**pyrR (Bifunctional protein PyrR) in Pseudomonas aeruginosa**

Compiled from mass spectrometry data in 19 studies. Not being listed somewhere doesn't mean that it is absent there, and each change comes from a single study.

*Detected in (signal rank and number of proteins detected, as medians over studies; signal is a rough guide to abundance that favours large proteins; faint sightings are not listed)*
intracellular in epithelial cells (Pseudomonas aeruginosa with Homo sapiens): #1000 of 4200 (1 study)
cultured cells: #850 of 2700 (16 studies, middle half 650 to 980)
cultured cells (Pseudomonas aeruginosa with Pseudomonas phage WCHPA-P1): #1900 of 3400 (1 study)
cultured cells (Pseudomonas aeruginosa with Pseudomonas phage phiKZ): #2300 of 3300 (1 study)

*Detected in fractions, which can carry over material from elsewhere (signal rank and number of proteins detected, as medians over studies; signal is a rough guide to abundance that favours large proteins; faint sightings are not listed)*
cultured cells, membranes: #920 of 3600 (1 study)

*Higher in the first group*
oxaborole-resistant mutant 5 vs wild type [Pseudomonas aeruginosa cultured in LB medium to early stationary phase]: 2.3× (n=4)
oxaborole-resistant mutant 7 vs wild type [Pseudomonas aeruginosa cultured in LB medium to early stationary phase]: 2.3× (n=4)
oxaborole-resistant mutant 10 vs wild type [Pseudomonas aeruginosa cultured in LB medium to early stationary phase]: 2.4× (n=4)
oxaborole-resistant mutant 11 vs wild type [Pseudomonas aeruginosa cultured in LB medium to early stationary phase]: 2.2× (n=4)

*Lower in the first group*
3 h vs 1 h of growth [Pseudomonas aeruginosa PA14 liquid cultures]: 1.5× (n=4)